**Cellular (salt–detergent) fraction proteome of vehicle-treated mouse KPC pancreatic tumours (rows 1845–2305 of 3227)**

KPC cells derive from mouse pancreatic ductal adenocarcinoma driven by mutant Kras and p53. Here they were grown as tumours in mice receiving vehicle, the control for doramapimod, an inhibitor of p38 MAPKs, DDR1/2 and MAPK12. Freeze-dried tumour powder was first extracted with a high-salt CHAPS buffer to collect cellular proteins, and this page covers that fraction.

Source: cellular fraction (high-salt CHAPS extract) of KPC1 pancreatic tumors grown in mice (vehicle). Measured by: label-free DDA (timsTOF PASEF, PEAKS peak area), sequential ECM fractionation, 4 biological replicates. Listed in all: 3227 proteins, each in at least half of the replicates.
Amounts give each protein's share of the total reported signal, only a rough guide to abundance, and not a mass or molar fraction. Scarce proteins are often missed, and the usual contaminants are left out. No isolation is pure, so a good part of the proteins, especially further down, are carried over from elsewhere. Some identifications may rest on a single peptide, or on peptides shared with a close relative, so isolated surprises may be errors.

| Gene | Amount (ppm) | Seen in | Known location |
| --- | --- | --- | --- |
| Sf3a2 | 21 | 4/4 | nucleus |
| Aldh4a1 | 21 | 3/4 | mitochondrion |
| Dlg1 | 21 | 4/4 | cell membrane and basolateral cell membrane |
| Tspo | 21 | 4/4 | mitochondrion and membrane |
| Galk2 | 21 | 4/4 |  |
| Nisch | 21 | 4/4 | cell membrane and cytoplasm |
| Ctbp1 | 21 | 4/4 | cytoplasm and nucleus |
| Sec61g | 21 | 3/4 | endoplasmic reticulum |
| Ube2z | 21 | 4/4 | cytoplasm and nucleus |
| Coasy | 21 | 4/4 | cytoplasm and mitochondrion |
| Map2k4 | 21 | 4/4 | cytoplasm and nucleus |
| Clint1 | 21 | 4/4 | cytoplasm and perinuclear region |
| Nfs1 | 21 | 4/4 | mitochondrion |
| Mt2 | 21 | 4/4 |  |
| RTRAF | 21 | 3/4 | nucleus and cytoplasm |
| Thrap3 | 21 | 4/4 | nucleus and nucleoplasm |
| Ethe1 | 21 | 4/4 | cytoplasm and nucleus |
| Phf5a | 21 | 4/4 | nucleus |
| Bin1 | 21 | 3/4 | nucleus and cytoplasm |
| Xpot | 21 | 3/4 | nucleus and cytoplasm |
| Dynlt1 | 21 | 4/4 | Golgi and cytoplasm |
| Adprs | 21 | 4/4 | nucleus and cytoplasm |
| Lamtor3 | 21 | 3/4 | late endosome membrane |
| Rap2b | 21 | 4/4 | recycling endosome membrane |
| Cox7a2 | 21 | 4/4 | mitochondrion |
| Inpp1 | 21 | 3/4 |  |
| Ociad2 | 20 | 4/4 | endosome and mitochondrion |
| Nudcd2 | 20 | 4/4 | chromosome and centromere |
| Lactb2 | 20 | 4/4 | mitochondrion |
| Gstt3 | 20 | 3/4 | cytoplasm |
| Ubxn4 | 20 | 4/4 | endoplasmic reticulum and nucleus |
| Rragc | 20 | 4/4 | cytoplasm and nucleus |
| Mmp2 | 20 | 4/4 | secreted and extracellular space |
| Colec12 | 20 | 3/4 | membrane |
| Spcs3 | 20 | 4/4 | endoplasmic reticulum |
| Slc4a1 | 20 | 4/4 | cell membrane and basolateral cell membrane |
| Mtrex | 20 | 3/4 | nucleus and nucleoplasm |
| Slc7a5 | 20 | 4/4 | apical cell membrane and cell membrane |
| Atp5if1 | 20 | 4/4 | mitochondrion |
| Ufc1 | 20 | 4/4 |  |
| Slc44a1 | 20 | 4/4 | cell membrane and mitochondrion |
| Czib | 20 | 4/4 |  |
| Sec62 | 20 | 4/4 | endoplasmic reticulum |
| Dag1 | 20 | 4/4 | secreted and extracellular space |
| Arhgef7 | 20 | 4/4 | cell junction and focal adhesion |
| Sf3b6 | 20 | 4/4 | nucleus |
| Rdh10 | 20 | 4/4 | microsome membrane and endoplasmic reticulum |
| Fdxr | 20 | 4/4 | mitochondrion |
| Sppl2a | 20 | 4/4 | late endosome membrane and lysosome |
| Aspa | 20 | 3/4 | cytoplasm and nucleus |
| Lpcat3 | 20 | 4/4 | endoplasmic reticulum |
| Rigi | 20 | 4/4 | cytoplasm and cell projection |
| Spag9 | 20 | 4/4 | cytoplasm and perinuclear region |
| Prkacb | 20 | 4/4 | cytoplasm and cell membrane |
| Slc25a10 | 20 | 4/4 | mitochondrion |
| Pdxk | 20 | 4/4 | cytoplasm and cytosol |
| Rela | 20 | 4/4 | nucleus and cytoplasm |
| Dpm1 | 20 | 4/4 | endoplasmic reticulum |
| Lmnb2 | 19 | 4/4 | nucleus |
| Tigar | 19 | 4/4 | cytoplasm and nucleus |
| Lsm4 | 19 | 4/4 | nucleus |
| Ddx46 | 19 | 4/4 | nucleus and cajal body |
| Aldh3a1 | 19 | 3/4 | cytoplasm |
| Slc4a4 | 19 | 3/4 | basolateral cell membrane and cell membrane |
| Erc1 | 19 | 4/4 | cytoplasm and cytoskeleton |
| Pdcd11 | 19 | 4/4 | nucleus and nucleolus |
| Elp1 | 19 | 4/4 | cytoplasm and nucleus |
| Stx4 | 19 | 4/4 | cell membrane and cell projection |
| Tsfm | 19 | 4/4 | mitochondrion |
| Drg2 | 19 | 3/4 | nucleus and cytoplasm |
| Hdac6 | 19 | 3/4 | cytoplasm and cytoskeleton |
| Mms19 | 19 | 4/4 | nucleus and cytoplasm |
| Ckap5 | 19 | 4/4 | cytoplasm and cytoskeleton |
| Clns1a | 19 | 4/4 | cytoplasm and cytosol |
| Gipc2 | 19 | 4/4 | cytoplasm |
| Casp8 | 19 | 4/4 | cytoplasm and nucleus |
| Sec24a | 19 | 4/4 | cytoplasmic vesicle and copii-coated vesicle membrane |
| Msh6 | 19 | 4/4 | nucleus and chromosome |
| Inhca | 19 | 4/4 | secreted |
| Msln | 19 | 3/4 | cell membrane and Golgi |
| Rbp4 | 19 | 4/4 | secreted |
| Plek | 19 | 4/4 |  |
| Ncln | 19 | 4/4 | endoplasmic reticulum |
| Nfkb1 | 19 | 3/4 | cytoplasm and nucleus |
| Epcam | 19 | 3/4 | lateral cell membrane and cell junction |
| Gcdh | 19 | 4/4 | mitochondrion |
| Tradd | 19 | 3/4 | nucleus and cytoplasm |
| Fbn1 | 18 | 4/4 | secreted and extracellular space |
| Rae1 | 18 | 4/4 | cytoplasm and nucleus |
| Lsm5 | 18 | 4/4 | nucleus |
| Cept1 | 18 | 4/4 | endoplasmic reticulum and nucleus |
| Ykt6 | 18 | 4/4 | cytoplasm and cytosol |
| Fcgr2 | 18 | 4/4 | cell membrane and cytoplasm |
| Gna13 | 18 | 3/4 | membrane and melanosome |
| Tubb2b | 18 | 4/4 | cytoplasm and cytoskeleton |
| Ndufab1 | 18 | 4/4 | mitochondrion |
| Kdm1a | 18 | 3/4 | nucleus and chromosome |
| Ufm1 | 18 | 3/4 | nucleus and cytoplasm |
| Stt3b | 18 | 4/4 | endoplasmic reticulum |
| C8b | 18 | 3/4 | secreted and target cell membrane |
| Gstz1 | 18 | 4/4 | cytoplasm |
| Polr2h | 18 | 4/4 | nucleus and nucleolus |
| Pld4 | 18 | 4/4 | endoplasmic reticulum and Golgi |
| Eif3j2 | 18 | 4/4 | cytoplasm |
| Tsnax | 18 | 3/4 | cytoplasm and perinuclear region |
| Prpf4 | 18 | 3/4 | nucleus |
| Hspbp1 | 18 | 4/4 |  |
| Aagab | 18 | 4/4 | cytoplasm and cytosol |
| Pgap1 | 18 | 4/4 | endoplasmic reticulum |
| Saa1 | 18 | 4/4 | secreted |
| Pdhx | 18 | 4/4 | mitochondrion |
| Vsig1 | 18 | 4/4 | membrane |
| Golt1b | 18 | 3/4 | Golgi |
| Vbp1 | 18 | 4/4 | cytoplasm and nucleus |
| Cystm1 | 18 | 4/4 | membrane |
| Ifi35 | 17 | 3/4 | cytoplasm and nucleus |
| Osbpl3 | 17 | 4/4 | endoplasmic reticulum and cytoplasm |
| Slc30a7 | 17 | 4/4 | Golgi and cytoplasmic vesicle |
| Nudt2 | 17 | 4/4 |  |
| Padi2 | 17 | 4/4 | cytoplasm |
| Nucb2 | 17 | 3/4 | cytoplasm and perikaryon |
| Gar1 | 17 | 4/4 | nucleus and nucleolus |
| Ndufa13 | 17 | 2/4 | mitochondrion and nucleus |
| Nat2 | 17 | 4/4 | cytoplasm |
| Tor1aip1 | 17 | 4/4 | nucleus |
| Prkaca | 17 | 4/4 | cytoplasm and cell membrane |
| Vamp7 | 17 | 3/4 | cytoplasmic vesicle and secretory vesicle membrane |
| Chmp4b | 17 | 3/4 | cytoplasm and cytosol |
| Plin2 | 17 | 3/4 | membrane and lipid droplet |
| Samm50 | 17 | 4/4 | mitochondrion and cytoplasm |
| Rps29 | 17 | 4/4 | cytoplasm and cytosol |
| Fubp1 | 17 | 4/4 | nucleus |
| Bpgm | 17 | 3/4 |  |
| Htatip2 | 17 | 4/4 | cytoplasm |
| Mov10 | 17 | 4/4 | cytoplasm and p-body |
| Mmp14 | 17 | 3/4 | cell membrane and melanosome |
| RO60 | 17 | 4/4 | cytoplasm |
| Smc2 | 17 | 3/4 | nucleus and cytoplasm |
| Ptk7 | 17 | 4/4 | membrane and cell junction |
| Mmp9 | 17 | 3/4 | secreted and extracellular space |
| Hmox2 | 17 | 4/4 | microsome membrane and endoplasmic reticulum |
| Mindy1 | 17 | 3/4 |  |
| Gpx7 | 17 | 3/4 | secreted |
| Slc7a6 | 17 | 4/4 | cell membrane |
| Plbd2 | 17 | 3/4 | lysosome |
| Nedd8 | 17 | 4/4 | nucleus |
| Hectd1 | 17 | 4/4 |  |
| Fkbp8 | 16 | 4/4 | mitochondrion |
| Cul5 | 16 | 4/4 | nucleus |
| Pdlim7 | 16 | 4/4 | cytoplasm and cytoskeleton |
| Eif2b4 | 16 | 4/4 | cytoplasm and cytosol |
| Adgre5 | 16 | 4/4 | cell membrane and secreted |
| Ppp1cb | 16 | 3/4 | cytoplasm and nucleus |
| Rbm8a | 16 | 4/4 | nucleus and cytoplasm |
| Alg5 | 16 | 4/4 | endoplasmic reticulum |
| Prps2 | 16 | 4/4 |  |
| Oga | 16 | 3/4 | cytoplasm and nucleus |
| Mgst3 | 16 | 3/4 | mitochondrion |
| Ap2s1 | 16 | 3/4 | cell membrane and membrane |
| Cd74 | 16 | 3/4 | late endosome and lysosome |
| Txn2 | 16 | 4/4 | mitochondrion |
| Syk | 16 | 3/4 | cell membrane and cytoplasm |
| Rpa3 | 16 | 3/4 | nucleus |
| Eif2b2 | 16 | 4/4 | cytoplasm and cytosol |
| Tmem205 | 16 | 4/4 | membrane |
| Washc4 | 16 | 3/4 | early endosome |
| Hmgn2 | 16 | 4/4 | nucleus and cytoplasm |
| Prpsap1 | 16 | 4/4 |  |
| Dtx3l | 16 | 4/4 | cytoplasm and nucleus |
| Cert1 | 16 | 4/4 | cytoplasm and Golgi |
| Papss1 | 16 | 4/4 |  |
| Parp9 | 16 | 4/4 | cytoplasm and cytosol |
| Psmg3 | 16 | 3/4 |  |
| Gtf2i | 16 | 3/4 | cytoplasm and nucleus |
| Tcea1 | 16 | 4/4 | nucleus |
| Prkcd | 16 | 4/4 | cytoplasm and perinuclear region |
| Pdcl3 | 16 | 3/4 | cytoplasm and perinuclear region |
| Rmdn1 | 16 | 4/4 | cytoplasm and cytoskeleton |
| Aak1 | 16 | 4/4 | cell membrane and membrane |
| Pin1 | 16 | 3/4 | nucleus and cytoplasm |
| Cisd2 | 16 | 4/4 | endoplasmic reticulum and mitochondrion |
| Ssbp1 | 15 | 4/4 | mitochondrion |
| Abcc1 | 15 | 4/4 | cell membrane and basolateral cell membrane |
| Poglut1 | 15 | 3/4 | endoplasmic reticulum |
| Ptpn1 | 15 | 4/4 | endoplasmic reticulum |
| Opa3 | 15 | 4/4 | mitochondrion |
| Ly6e | 15 | 4/4 | cell membrane |
| Srrm2 | 15 | 3/4 | nucleus |
| Uap1 | 15 | 4/4 | cytoplasm and cytosol |
| Khdrbs1 | 15 | 3/4 | nucleus and cytoplasm |
| Tbc1d15 | 15 | 4/4 | cytoplasm |
| Arpc5l | 15 | 3/4 | cytoplasm and cytoskeleton |
| Cpxm1 | 15 | 3/4 | secreted |
| Atp6v0c | 15 | 4/4 | cytoplasmic vesicle and clathrin-coated vesicle membrane |
| Stxbp1 | 15 | 4/4 | cytoplasm and cytosol |
| Amy2a5 | 15 | 4/4 | secreted and extracellular space |
| Gchfr | 15 | 4/4 | nucleus and cytoplasm |
| Add3 | 15 | 4/4 | cytoplasm and cytoskeleton |
| Grwd1 | 15 | 4/4 | nucleus and nucleolus |
| Pip4k2b | 15 | 4/4 | endoplasmic reticulum and cell membrane |
| Htra2 | 15 | 4/4 | mitochondrion |
| Herc4 | 15 | 3/4 | cytoplasm and cytosol |
| Ppp2r1b | 15 | 4/4 |  |
| Mrps2 | 15 | 4/4 | mitochondrion |
| Mical1 | 15 | 4/4 | cytoplasm and cytoskeleton |
| Fam114a1 | 15 | 4/4 | cytoplasm |
| Ccdc25 | 15 | 4/4 | cell membrane and endomembrane system |
| Timm13 | 15 | 4/4 | mitochondrion |
| Pofut2 | 15 | 4/4 | endoplasmic reticulum and Golgi |
| Ppih | 15 | 4/4 | nucleus and cytoplasm |
| Setd7 | 15 | 3/4 | nucleus and chromosome |
| Mcat | 15 | 4/4 | mitochondrion |
| Cluh | 15 | 3/4 | cytoplasm and cytoplasmic granule |
| Cda | 15 | 4/4 |  |
| Wdr5 | 15 | 4/4 | nucleus |
| Ppfibp1 | 15 | 4/4 | cytoplasm and cell cortex |
| Cbfb | 15 | 4/4 | nucleus |
| Gsk3b | 15 | 3/4 | cytoplasm and nucleus |
| Macf1 | 15 | 4/4 | cytoplasm and cytoskeleton |
| Rbx1 | 15 | 4/4 | cytoplasm and nucleus |
| Paf1 | 15 | 3/4 | nucleus |
| Pef1 | 15 | 3/4 | cytoplasm and endoplasmic reticulum |
| Oas3 | 15 | 3/4 | cytoplasm and nucleus |
| Gale | 14 | 4/4 |  |
| Rras2 | 14 | 3/4 | cell membrane and Golgi |
| Selenoi | 14 | 4/4 | endoplasmic reticulum |
| Tp53rkb | 14 | 3/4 | nucleus |
| Nhp2 | 14 | 4/4 | nucleus and nucleolus |
| Cnih4 | 14 | 3/4 | membrane and endoplasmic reticulum |
| Cpne2 | 14 | 2/4 | cytoplasm and nucleus |
| Itga1 | 14 | 4/4 | membrane |
| Ubap2l | 14 | 4/4 | nucleus and chromosome |
| Cpsf6 | 14 | 4/4 | nucleus and nucleoplasm |
| Nrbp1 | 14 | 4/4 | cytoplasm and cell cortex |
| Septin6 | 14 | 4/4 | cytoplasm and cytoskeleton |
| Cybb | 14 | 4/4 | cell membrane |
| Smap1 | 14 | 3/4 | cell membrane |
| Sympk | 14 | 4/4 | cytoplasm and cytoskeleton |
| Acot2 | 14 | 3/4 | mitochondrion |
| Npc1 | 14 | 3/4 | late endosome membrane and lysosome |
| Upp1 | 14 | 4/4 |  |
| Fmnl1 | 14 | 3/4 | cytoplasm and cell membrane |
| Mrps30 | 14 | 4/4 | mitochondrion |
| Cisd1 | 14 | 3/4 | mitochondrion |
| Ncstn | 14 | 3/4 | membrane and cytoplasmic vesicle membrane |
| Septin10 | 14 | 4/4 | cytoplasm and cytoskeleton |
| Ifit1 | 14 | 4/4 | cytoplasm |
| Vti1b | 14 | 4/4 | early endosome membrane and late endosome membrane |
| Snx12 | 14 | 4/4 | membrane |
| Vps26c | 14 | 4/4 | endosome |
| Psmd9 | 14 | 3/4 |  |
| Aacs | 14 | 2/4 | cytoplasm and cytosol |
| Afdn | 14 | 3/4 | cell junction and adherens junction |
| Ptges2 | 14 | 3/4 | Golgi and nucleus |
| Capn5 | 14 | 3/4 |  |
| Emc1 | 14 | 4/4 | endoplasmic reticulum |
| Uqcr10 | 14 | 4/4 | mitochondrion |
| Atp5f1e | 14 | 2/4 | mitochondrion |
| Dtymk | 14 | 4/4 |  |
| Pcyt1a | 14 | 3/4 | cytoplasm and cytosol |
| Gmpr2 | 14 | 3/4 |  |
| Arrb1 | 14 | 4/4 | cytoplasm and nucleus |
| Dnajb1 | 14 | 4/4 | cytoplasm and nucleus |
| Aarsd1 | 14 | 4/4 | cytoplasm |
| Isoc1 | 14 | 3/4 |  |
| Rp2 | 14 | 4/4 | cell membrane and cell projection |
| Polr2c | 14 | 4/4 | nucleus |
| Ndufb9 | 14 | 4/4 | mitochondrion |
| Xpo5 | 13 | 4/4 | nucleus and cytoplasm |
| Acot8 | 13 | 3/4 | peroxisome |
| Stag2 | 13 | 4/4 | nucleus and chromosome |
| Strn3 | 13 | 3/4 | cytoplasm and membrane |
| Krtcap2 | 13 | 4/4 | endoplasmic reticulum |
| Rad21 | 13 | 3/4 | nucleus and chromosome |
| Cmbl | 13 | 4/4 | cytoplasm and cytosol |
| Nagk | 13 | 3/4 |  |
| Acad10 | 13 | 4/4 |  |
| Pcyox1l | 13 | 4/4 | secreted |
| Tomm34 | 13 | 4/4 | cytoplasm and mitochondrion |
| Eml1 | 13 | 3/4 | cytoplasm and perinuclear region |
| Cnot9 | 13 | 4/4 | nucleus and cytoplasm |
| Poglut3 | 13 | 3/4 | endoplasmic reticulum |
| Gstm5 | 13 | 3/4 | cytoplasm |
| Yme1l1 | 13 | 4/4 | mitochondrion |
| Naprt | 13 | 4/4 | cytoplasm and cytosol |
| Cryzl1 | 13 | 4/4 | early endosome |
| Gsk3a | 13 | 4/4 |  |
| Rdh11 | 13 | 3/4 | endoplasmic reticulum |
| Stxbp3 | 13 | 4/4 | cytoplasm and cytosol |
| Akr1e2 | 13 | 4/4 | cytoplasm |
| Mrps27 | 13 | 4/4 | cytoplasm and mitochondrion |
| Slc26a2 | 13 | 4/4 | cell membrane and apical cell membrane |
| Fetub | 13 | 3/4 | secreted |
| Eef1e1 | 13 | 4/4 | cytoplasm and nucleus |
| Exoc1 | 13 | 4/4 | midbody and midbody ring |
| Trim25 | 13 | 4/4 | cytoplasm and stress granule |
| Stx5 | 13 | 4/4 | endoplasmic reticulum and Golgi |
| Pir | 13 | 4/4 | nucleus and cytoplasm |
| Ndufs6 | 13 | 4/4 | mitochondrion |
| Vta1 | 13 | 3/4 | cytoplasm and endosome membrane |
| Ece1 | 13 | 3/4 | cell membrane |
| Letm1 | 13 | 4/4 | mitochondrion |
| Apmap | 13 | 3/4 | membrane |
| Clip1 | 13 | 4/4 | cytoplasm and cytoskeleton |
| Rab32 | 13 | 3/4 | mitochondrion and cytoplasmic vesicle |
| Gna11 | 13 | 3/4 | cell membrane and cytoplasm |
| Git1 | 13 | 3/4 | cytoplasm and presynapse |
| Aldh1l2 | 13 | 4/4 | mitochondrion |
| RtcA | 12 | 3/4 | nucleus and nucleoplasm |
| Mak16 | 12 | 3/4 | nucleus and nucleolus |
| Ntmt1 | 12 | 4/4 | nucleus |
| Ciao1 | 12 | 4/4 | cytoplasm |
| Mapkapk2 | 12 | 3/4 | cytoplasm and nucleus |
| Scyl1 | 12 | 4/4 | cytoplasm and cytoskeleton |
| Frg1 | 12 | 4/4 | nucleus and cajal body |
| Wdr77 | 12 | 4/4 | nucleus and cytoplasm |
| Uck2 | 12 | 3/4 |  |
| Ctss | 12 | 3/4 | lysosome and secreted |
| Gcsh | 12 | 3/4 | mitochondrion |
| Ube3a | 12 | 4/4 | cytoplasm and nucleus |
| Nhlrc2 | 12 | 4/4 | cytoplasm and cytosol |
| Trex1 | 12 | 4/4 | nucleus and cytoplasm |
| Npl | 12 | 4/4 | cytoplasm |
| Ncf1 | 12 | 4/4 | cytoplasm and cytosol |
| Scamp1 | 12 | 4/4 | Golgi and recycling endosome membrane |
| Thumpd1 | 12 | 4/4 |  |
| Usp4 | 12 | 4/4 | cytoplasm and nucleus |
| Ndufb11 | 12 | 3/4 | mitochondrion |
| Nle1 | 12 | 4/4 | nucleus and nucleolus |
| Hgs | 12 | 4/4 | cytoplasm and early endosome membrane |
| Ociad1 | 12 | 3/4 | endosome |
| Tmlhe | 12 | 3/4 | mitochondrion |
| Vamp3 | 12 | 4/4 | early endosome membrane and recycling endosome membrane |
| Fam98a | 12 | 4/4 |  |
| Nt5c3b | 12 | 4/4 | cytoplasm |
| Actbl2 | 12 | 3/4 | cytoplasm and cytoskeleton |
| Cltb | 12 | 3/4 | cytoplasmic vesicle membrane and membrane |
| Tns3 | 12 | 4/4 | cell junction and focal adhesion |
| Clec2d | 12 | 4/4 | cell membrane |
| Atl2 | 12 | 4/4 | endoplasmic reticulum |
| Ubtf | 12 | 3/4 | nucleus and nucleolus |
| Vamp8 | 12 | 4/4 | lysosome and late endosome membrane |
| Cpox | 12 | 3/4 | mitochondrion |
| Cstf2 | 12 | 4/4 | nucleus |
| Golm1 | 12 | 4/4 | Golgi |
| Serpina10 | 12 | 4/4 | secreted |
| Eif4b | 12 | 4/4 |  |
| Nckap1l | 12 | 4/4 | membrane and cytoplasm |
| Cdk5 | 12 | 3/4 | nucleus and cytoplasm |
| Cpsf7 | 12 | 4/4 | nucleus and cytoplasm |
| Mrps25 | 12 | 4/4 | mitochondrion |
| Ublcp1 | 12 | 3/4 | nucleus |
| Ppme1 | 11 | 4/4 |  |
| Rpa2 | 11 | 3/4 | nucleus and pml body |
| Bcam | 11 | 4/4 | cell membrane |
| Rpf2 | 11 | 4/4 | nucleus and nucleolus |
| Enpp4 | 11 | 3/4 | cell membrane |
| Plscr3 | 11 | 4/4 | mitochondrion and nucleus |
| Atp13a1 | 11 | 4/4 | endoplasmic reticulum |
| Tprkb | 11 | 3/4 | cytoplasm and cytosol |
| Eps8l2 | 11 | 4/4 | cytoplasm and cell projection |
| Creld2 | 11 | 3/4 | endoplasmic reticulum |
| Fnta | 11 | 3/4 |  |
| Sap18 | 11 | 3/4 | nucleus and cytoplasm |
| Csnk1a1 | 11 | 3/4 | cytoplasm and cytoskeleton |
| Cdk11b | 11 | 4/4 |  |
| Arl2 | 11 | 4/4 | mitochondrion and cytoplasm |
| B4galt1 | 11 | 4/4 | Golgi and cell membrane |
| Atg4b | 11 | 4/4 | cytoplasm and cytosol |
| Pkn1 | 11 | 3/4 | cytoplasm and nucleus |
| Micu2 | 11 | 4/4 | mitochondrion |
| Dap3 | 11 | 3/4 | mitochondrion |
| Csad | 11 | 3/4 |  |
| Pxn | 11 | 4/4 | cytoplasm and cytoskeleton |
| Poglut2 | 11 | 4/4 | endoplasmic reticulum |
| Apoa2 | 11 | 3/4 | secreted |
| Ints3 | 11 | 4/4 | nucleus and cytoplasm |
| Gfpt2 | 11 | 4/4 |  |
| Slc12a9 | 11 | 3/4 | cell membrane and lysosome |
| Pfdn2 | 11 | 4/4 | nucleus and cytoplasm |
| Wls | 11 | 3/4 | Golgi and cytoplasmic vesicle membrane |
| Psca | 11 | 4/4 | cell membrane |
| Rbm25 | 11 | 4/4 | nucleus and cytoplasm |
| Galnt7 | 11 | 4/4 | Golgi |
| Pgam5 | 11 | 4/4 | mitochondrion |
| Cdc5l | 11 | 4/4 | nucleus and cytoplasm |
| Prkra | 11 | 3/4 | cytoplasm and perinuclear region |
| Ndufs8 | 11 | 4/4 | mitochondrion |
| Carm1 | 11 | 4/4 | nucleus and cytoplasm |
| Ptgs2 | 11 | 3/4 | microsome membrane and endoplasmic reticulum |
| Mrpl45 | 11 | 4/4 | mitochondrion |
| Crtap | 11 | 3/4 | secreted and extracellular space |
| Apip | 11 | 4/4 | cytoplasm |
| Ptcd3 | 10 | 4/4 | mitochondrion |
| Ubqln2 | 10 | 4/4 | cytoplasm and nucleus |
| Rpl7l1 | 10 | 3/4 |  |
| Rab3gap2 | 10 | 4/4 | cytoplasm and endoplasmic reticulum |
| Ndufa5 | 10 | 4/4 | mitochondrion |
| Srp14 | 10 | 4/4 | cytoplasm |
| Sec23ip | 10 | 3/4 | cytoplasmic vesicle and copii-coated vesicle membrane |
| Naa10 | 10 | 4/4 | cytoplasm and nucleus |
| Cyb5r1 | 10 | 3/4 | membrane |
| Prpsap2 | 10 | 3/4 |  |
| Bdh1 | 10 | 4/4 | mitochondrion |
| Vnn1 | 10 | 4/4 | cell membrane |
| Psip1 | 10 | 4/4 | nucleus |
| Ptk2b | 10 | 4/4 | cytoplasm and perinuclear region |
| Uqcrq | 10 | 4/4 | mitochondrion |
| Tsg101 | 10 | 3/4 | cytoplasm and early endosome membrane |
| Nolc1 | 10 | 4/4 | nucleus and nucleolus |
| Mapre2 | 10 | 3/4 | cytoplasm and cytoskeleton |
| Fkbp2 | 10 | 3/4 | endoplasmic reticulum |
| Znrd2 | 10 | 4/4 | cytoplasm |
| Plcg2 | 10 | 4/4 | membrane raft |
| Aldh3b1 | 10 | 2/4 | cell membrane |
| Ppp1r21 | 10 | 4/4 | early endosome |
| Sh3pxd2b | 9.9 | 4/4 | cytoplasm and cell projection |
| Cdc42bpb | 9.9 | 4/4 | cytoplasm and cell membrane |
| Pno1 | 9.9 | 4/4 | nucleus and nucleolus |
| Ncapd2 | 9.9 | 3/4 | nucleus and cytoplasm |
| Ldlr | 9.9 | 4/4 | cell membrane and membrane |
| Cant1 | 9.8 | 4/4 | endoplasmic reticulum and Golgi |
| Mlkl | 9.8 | 2/4 | cytoplasm and cell membrane |
| Lrrc40 | 9.8 | 4/4 |  |
| Il1rn | 9.7 | 3/4 | secreted and cytoplasm |
| Lss | 9.7 | 3/4 | endoplasmic reticulum |
| Tmem33 | 9.7 | 3/4 | endoplasmic reticulum and melanosome |
| Birc6 | 9.7 | 4/4 | Golgi and endosome |
| Snx27 | 9.6 | 4/4 | early endosome membrane and cytoplasm |
| Ppp1r8 | 9.6 | 4/4 | nucleus |
| Acp5 | 9.6 | 2/4 | lysosome |
| Nub1 | 9.6 | 4/4 | nucleus |
| Atp6v1c1 | 9.6 | 3/4 | cytoplasmic vesicle and secretory vesicle |
| Cwf19l1 | 9.6 | 4/4 |  |
| Higd1a | 9.5 | 4/4 | mitochondrion |
| Elmo1 | 9.5 | 4/4 | cytoplasm and cell membrane |
| Lbp | 9.5 | 4/4 | secreted and cytoplasmic granule membrane |
| Abcb1b | 9.5 | 2/4 | cell membrane and apical cell membrane |
| Ufsp2 | 9.5 | 3/4 | endoplasmic reticulum and cytoplasm |
| Copz2 | 9.5 | 4/4 | cytoplasm and cytosol |
| Pter | 9.5 | 3/4 | cytoplasm and cytosol |
| Pecr | 9.5 | 4/4 | peroxisome |
| Fhl3 | 9.5 | 4/4 | nucleus and cytoplasm |
| Trmt1 | 9.4 | 3/4 | mitochondrion and nucleus |
| Inf2 | 9.4 | 4/4 | cytoplasm and perinuclear region |
| Hs2st1 | 9.4 | 3/4 | Golgi |
| Parvb | 9.4 | 3/4 | cell junction and focal adhesion |
| Tmem106b | 9.4 | 4/4 | late endosome membrane and lysosome |
| Mtch2 | 9.4 | 4/4 | mitochondrion |
| Ppp2ca | 9.3 | 3/4 | cytoplasm and nucleus |
| Lyn | 9.3 | 3/4 | cell membrane and nucleus |
| Smarcc2 | 9.3 | 4/4 | nucleus |
| Eipr1 | 9.3 | 3/4 | Golgi |
| Cds2 | 9.3 | 3/4 | endoplasmic reticulum |
| Msi2 | 9.3 | 2/4 | cytoplasm |
| Ggct | 9.3 | 4/4 |  |
| Slc25a13 | 9.3 | 3/4 | mitochondrion |
| Msra | 9.3 | 3/4 | mitochondrion and cytoplasm |
| Dock7 | 9.2 | 4/4 | cell projection and axon |
| Rap2c | 9.2 | 4/4 | cytoplasm and recycling endosome membrane |
| Ctps2 | 9.2 | 3/4 |  |